== Citrus sinensis ATP synthase subunit beta, chloroplastic (atpB) [Q09MH1] ==

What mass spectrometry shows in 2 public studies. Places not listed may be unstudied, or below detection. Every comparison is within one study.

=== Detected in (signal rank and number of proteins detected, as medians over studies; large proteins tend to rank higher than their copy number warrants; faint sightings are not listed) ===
• leaf; #8 of 1300 (1 study)
• phloem exudate (Citrus sinensis with Poncirus trifoliata); #140 of 340 (1 study)

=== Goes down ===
• water stress, high irradiance and heat stress combined vs untreated control — leaves of Carrizo citrange plants — 1.5-fold (n=3)